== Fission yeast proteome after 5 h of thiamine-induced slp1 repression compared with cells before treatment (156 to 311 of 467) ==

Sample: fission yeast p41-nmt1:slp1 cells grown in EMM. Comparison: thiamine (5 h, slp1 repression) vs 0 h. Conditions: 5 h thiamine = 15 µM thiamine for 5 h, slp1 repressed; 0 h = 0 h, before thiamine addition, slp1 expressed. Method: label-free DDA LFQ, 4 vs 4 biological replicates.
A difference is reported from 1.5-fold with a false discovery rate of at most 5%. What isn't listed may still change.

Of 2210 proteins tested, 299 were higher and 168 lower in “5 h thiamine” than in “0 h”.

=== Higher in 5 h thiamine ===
Cardiolipin synthase (CMP-forming) / mitochondrial hydrolase fusion protein (crd1): 2.2x, 4/4 agree; Ubiquitin carboxyl-terminal hydrolase 6 (ubp6): 2.2x, 4/4 agree; Protoporphyrinogen oxidase (hem14): 2.2x, 4/4 agree; Uncharacterized protein C11C11.06c (SPBC11C11.06c): 2.2x, 4/4 agree; Probable allantoicase (SPAC1F7.09c): 2.2x, 4/4 agree; Single-stranded TG1-3 DNA-binding protein (tcg1): 2.1x, 4/4 agree; Cytosine-containing mismatch-binding protein 1 (cmb1): 2.1x, 4/4 agree; Ubiquitin-conjugating enzyme E2 8 (ubc8): 2.1x, 4/4 agree; Golgi to ER traffic protein 4 (get4): 2.1x, 4/4 agree; E3 ubiquitin-protein ligase pub1 (pub1): 2.1x, 4/4 agree; Putative Rho GTPase-activating protein C1565.02c (SPAC1565.02c): 2.1x, 4/4 agree; Proteasomal ubiquitin receptor ADRM1 homolog rpn1302 (rpn1302): 2.1x, 4/4 agree; Uncharacterized J domain-containing protein C2E1P5.03 (SPAC2E1P5.03): 2.1x, 4/4 agree; Heat shock protein 16 (hsp16): 2.1x, 4/4 agree; Uncharacterized protein C31F10.16 (SPBC31F10.16): 2.1x, 4/4 agree; Probable heat shock protein ssa1 (ssa1): 2.1x, 4/4 agree.
Structural maintenance of chromosomes protein 4 (cut3): 2.1x, 4/4 agree; Uncharacterized trans-sulfuration enzyme C23A1.14c (SPAC23A1.14c): 2.1x, 4/4 agree; GTP-binding protein rhb1 (rhb1): 2.1x, 4/4 agree; Meiotically up-regulated gene 4 protein (mug4): 2.1x, 3/3 agree; Cell wall integrity protein scw1 (scw1): 2x, 4/4 agree; UPF0538 protein C2C4.04c (SPAC2C4.04c): 2x, 3/3 agree; Pre-mRNA-processing factor 17 (prp17): 2x, 4/4 agree; Rho-GTPase-activating protein 8 (rga8): 2x, 4/4 agree; Vacuolar arginine/histidine antiporter stm1 (stm1): 2x, 4/4 agree; Probable catechol O-methyltransferase 1 (SPBC119.03): 2x, 4/4 agree; Glutathione-independent glyoxalase DJ-1 (hsp3106): 2x, 4/4 agree; Protein csx2 (csx2): 2x, 4/4 agree; Putative zinc metalloproteinase C607.06c (SPAC607.06c): 2x, 4/4 agree; CCR4-Not complex 3'-5'-exoribonuclease subunit Ccr4 (ccr4): 2x, 4/4 agree; Peptidyl-prolyl cis-trans isomerase pin1 (pin1): 2x, 4/4 agree; Uncharacterized protein C1D4.02c (SPAC1D4.02c): 1.9x, 4/4 agree.
Serine/threonine-protein kinase psk1 (psk1): 1.9x, 4/4 agree; Protein kinase gsk31 (gsk31): 1.9x, 4/4 agree; mRNA 3'-end-processing protein rna14 (rna14): 1.9x, 4/4 agree; Universal stress protein A family protein C25B2.10 (SPBC25B2.10): 1.9x, 4/4 agree; CWF19-like protein mug161 (mug161): 1.9x, 4/4 agree; ESCRT-III complex subunit did4 (did4): 1.9x, 4/4 agree; Uncharacterized oxidoreductase C736.13 (SPCC736.13): 1.9x, 4/4 agree; Cell polarity protein alp11 (alp11): 1.9x, 4/4 agree; DNA-directed RNA polymerase II subunit rpb7 (rpb7): 1.9x, 2/2 agree; Uncharacterized protein C191.01 (SPCC191.01): 1.9x, 4/4 agree; DNA damage tolerance protein rad31 (rad31): 1.9x, 4/4 agree; Sphingolipid delta(4)-desaturase (dsd1): 1.9x, 3/3 agree; Cell fusion protein cfr1 (cfr1): 1.9x, 4/4 agree; Uncharacterized methyltransferase C1B3.06c (SPAC1B3.06c): 1.9x, 4/4 agree; Uncharacterized protein C328.01c (SPAC328.01c): 1.9x, 4/4 agree; Translocator protein homolog (SPBC725.10): 1.9x, 4/4 agree.
NADPH-dependent 1-acyldihydroxyacetone phosphate reductase (ayr1): 1.9x, 4/4 agree; Staphylococcal nuclease domain-containing protein 1 (snd1): 1.9x, 4/4 agree; ATP-dependent RNA helicase dbp2 (dbp2): 1.9x, 4/4 agree; DNA topoisomerase 1 (top1): 1.8x, 4/4 agree; tRNA (guanine(9)-N1)-methyltransferase (trm10): 1.8x, 4/4 agree; CRAL-TRIO domain-containing protein C365.01 (SPBC365.01): 1.8x, 4/4 agree; Maintenance of telomere capping protein 1 (SPCC1322.09): 1.8x, 4/4 agree; Uncharacterized heme-binding protein C330.03c (SPCC330.03c): 1.8x, 4/4 agree; Probable glutamine--fructose-6-phosphate aminotransferase [isomerizing] (SPBC12C2.11): 1.8x, 4/4 agree; Alkaline phosphatase (SPBC14F5.13c): 1.8x, 4/4 agree; Meiotically up-regulated gene 157 protein (mug157): 1.8x, 4/4 agree; J-type co-chaperone jac1, mitochondrial (jac1): 1.8x, 4/4 agree; Protein rer1 (rer1): 1.8x, 4/4 agree; E3 ubiquitin-protein ligase hel2 (SPCC1223.01): 1.8x, 4/4 agree; Phosphoacetylglucosamine mutase 1 (SPAC13C5.05c): 1.8x, 4/4 agree; Serine palmitoyltransferase 1 (lcb1): 1.8x, 4/4 agree.
Alpha,alpha-trehalose-phosphate synthase [UDP-forming] (tps1): 1.8x, 4/4 agree; Uncharacterized protein C691.05c (pi030): 1.8x, 4/4 agree; Thioredoxin-like protein 1 (txl1): 1.8x, 4/4 agree; 2-oxoglutarate dehydrogenase, mitochondrial (kgd1): 1.8x, 4/4 agree; Probable Rho-GTPase-activating protein 7 (rga7): 1.8x, 4/4 agree; Uncharacterized protein UNK4,15 (SPAC2E11.15): 1.8x, 4/4 agree; NAD/NADP-dependent indole-3-acetaldehyde reductase (SPAC19G12.09): 1.8x, 4/4 agree; Probable 26S proteasome regulatory subunit rpn6 (rpn6): 1.8x, 4/4 agree; Dihydroxyacetone kinase 1 (dak1): 1.8x, 4/4 agree; SAM50-like protein SPAC17C9.06 (SPAC17C9.06): 1.8x, 4/4 agree; Probable hydroxyacylglutathione hydrolase glo2 (glo2): 1.8x, 4/4 agree; Cell division control protein 42 homolog (cdc42): 1.8x, 4/4 agree; Oxysterol-binding protein homolog C2F12.05c (SPBC2F12.05c): 1.8x, 4/4 agree; Uncharacterized dipeptidase C3A11.10c (SPAC3A11.10c): 1.8x, 4/4 agree.

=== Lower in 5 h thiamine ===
Biotin synthase (bio2): 1.8x, 4/4 agree; Ubiquitin-conjugating enzyme E2 13 (ubc13): 1.8x, 4/4 agree; Large ribosomal subunit protein uL2m (rml2): 1.8x, 2/2 agree; Nucleoporin nup61 (nup61): 1.8x, 4/4 agree; Alpha-mannosidase (ams1): 1.8x, 4/4 agree; Probable L-asparaginase 2 (SPAC977.12): 1.8x, 4/4 agree; Peroxisomal membrane associated protein 20 (pmp20): 1.8x, 4/4 agree; GTPase grn1 (grn1): 1.8x, 4/4 agree; Beige protein homolog 1 (lvs1): 1.7x, 4/4 agree; Putative phosphatidate cytidylyltransferase (SPBC13A2.03): 1.7x, 4/4 agree.
Bifunctional purine biosynthetic protein ADE1 (ade1): 1.7x, 4/4 agree; Uncharacterized RNA-binding protein C4F6.14 (SPBC4F6.14): 1.7x, 4/4 agree; SWI/SNF and RSC complexes subunit ssr4 (ssr4): 1.7x, 4/4 agree; Putative glycine cleavage system H protein, mitochondrial (gcv3): 1.7x, 2/2 agree; DNA replication licensing factor mcm2 (mcm2): 1.7x, 3/3 agree; UPF0039 protein C11D3.02c (SPAC11D3.02c): 1.7x, 4/4 agree; Ribosome biogenesis protein nsa2 (nsa2): 1.7x, 4/4 agree; Adenylyltransferase and sulfurtransferase uba4 (uba4): 1.7x, 4/4 agree; Nuclear movement protein nudc (nudc): 1.7x, 4/4 agree; Probable pyridoxal 5'-phosphate synthase subunit PDX1 (snz1): 1.7x, 4/4 agree.
Fumarate reductase (osm1): 1.7x, 4/4 agree; Probable peptidyl-tRNA hydrolase 2 (SPAC19A8.14): 1.7x, 2/2 agree; NADP-dependent 3-hydroxy acid dehydrogenase (SPAC521.03): 1.7x, 4/4 agree; DNA-directed RNA polymerase II subunit RPB11 (rpb11): 1.7x, 4/4 agree; Multisite-specific tRNA:(cytosine-C(5))-methyltransferase trm4b (trm4b): 1.7x, 4/4 agree; Uncharacterized RNA-binding protein C365.04c (SPBC365.04c): 1.7x, 4/4 agree; E3 ubiquitin-protein ligase listerin (rkr1): 1.7x, 4/4 agree; Uncharacterized ubiquitin-like protein C1E8.02 (SPBC1E8.02): 1.7x, 4/4 agree; Histone H4 (hhf1): 1.7x, 4/4 agree; Set1 complex component sdc1 (sdc1): 1.7x, 4/4 agree.
Ribosome assembly protein rrb1 (rrb1): 1.7x, 4/4 agree; Protein kinase wis1 (wis1): 1.7x, 4/4 agree; Aspartokinase (hom3): 1.6x, 4/4 agree; Chorismate synthase (SPCC1223.14): 1.6x, 4/4 agree; Aspartate-semialdehyde dehydrogenase (hom2): 1.6x, 4/4 agree; Homocysteine synthase (met17): 1.6x, 4/4 agree; Exosome complex exonuclease rrp6 (rrp6): 1.6x, 4/4 agree; tRNA pseudouridine synthase 1 (pus1): 1.6x, 4/4 agree; Multicopy suppressor of sporulation protein msa1 (msa1): 1.6x, 4/4 agree; Fe-S cluster assembly protein dre2 (dre2): 1.6x, 4/4 agree.
tRNA ligase 1 (trl1): 1.6x, 3/3 agree; Uncharacterized protein C29A10.17 (SPBC29A10.17): 1.6x, 4/4 agree; Iron transport multicopper oxidase fio1 (fio1): 1.6x, 4/4 agree; Large ribosomal subunit protein P1B (rpp102): 1.6x, 4/4 agree; Exosome complex exonuclease dis3 (dis3): 1.6x, 4/4 agree; GTP cyclohydrolase 1 (SPAC17A5.13): 1.6x, 4/4 agree; S-adenosylmethionine decarboxylase proenzyme (spe2): 1.6x, 4/4 agree; Probable metalloprotease arx1 (arx1): 1.6x, 4/4 agree; Uncharacterized WD repeat-containing protein C3D6.12 (SPBC3D6.12): 1.6x, 4/4 agree; Large ribosomal subunit protein P1C (rpp103): 1.6x, 4/4 agree.
Histone H2A-alpha (hta1/hta2): 1.6x, 4/4 agree; Probable peptide methionine sulfoxide reductase (mxr1): 1.6x, 4/4 agree; Ubiquitin carboxyl-terminal hydrolase 14 (ubp14): 1.6x, 4/4 agree; Ribosome production factor 2 homolog (SPAC926.08c): 1.6x, 4/4 agree; Adenylyl-sulfate kinase (met14): 1.6x, 4/4 agree; Plasma membrane iron permease (fip1): 1.6x, 4/4 agree; 5'-deoxynucleotidase hdd1 (hdd1): 1.6x, 4/4 agree; Putative pyruvate decarboxylase C3G9.11c (SPAC3G9.11c): 1.6x, 3/3 agree; PDZ domain-containing protein C23G3.12c (SPAC23G3.12c): 1.6x, 4/4 agree; Histidine protein methyltransferase 1 (SPAC1071.05): 1.6x, 4/4 agree.
Probable pyruvate decarboxylase Pdc101 (pdc101): 1.6x, 4/4 agree; ATP phosphoribosyltransferase (his1): 1.6x, 4/4 agree; Cyclin-dependent kinases regulatory subunit (suc1): 1.6x, 4/4 agree; Diphthine methyltransferase (rrt2): 1.6x, 3/3 agree; Ribosome biogenesis protein slx9 (slx9): 1.6x, 3/3 agree; Zinc homeostasis factor 1 (zhf1): 1.6x, 4/4 agree; Acetolactate synthase, mitochondrial (ilv1): 1.6x, 4/4 agree; Cysteine synthase 1 (cys11): 1.6x, 4/4 agree; Pre-rRNA-processing protein pno1 (rbp28): 1.5x, 4/4 agree; Probable sulfite reductase [NADPH] flavoprotein component (SPCC584.01c): 1.5x, 4/4 agree.
Ribosome biogenesis protein erb1 (erb1): 1.5x, 4/4 agree; Probable phosphoadenosine phosphosulfate reductase (met16): 1.5x, 4/4 agree; Exosome complex component rrp45 (rrp45): 1.5x, 3/3 agree; Large ribosomal subunit protein mL67 (mhr1): 1.5x, 4/4 agree; 5'-3' exoribonuclease 2 (dhp1): 1.5x, 4/4 agree; Protein phosphatase 1 regulatory subunit SDS22 (sds22): 1.5x, 4/4 agree; Mitochondrial import receptor subunit tom7 (tom7): 1.5x, 3/3 agree; Pyruvyl transferase 1 (pvg1): 1.5x, 4/4 agree.